Rhizobium favelukesii ppiD3, Parvulin-like PPIase

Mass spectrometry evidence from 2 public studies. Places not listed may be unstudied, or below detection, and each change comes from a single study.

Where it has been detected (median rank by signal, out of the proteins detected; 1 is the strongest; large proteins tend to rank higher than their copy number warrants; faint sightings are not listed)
cultured cells; no. 140 of 3300 (1 study)

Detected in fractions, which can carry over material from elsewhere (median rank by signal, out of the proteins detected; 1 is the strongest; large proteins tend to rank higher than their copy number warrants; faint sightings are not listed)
cultured cells, culture medium; no. 58 of 1000 (1 study)
cultured cells, cytosol; no. 96 of 1800 (1 study)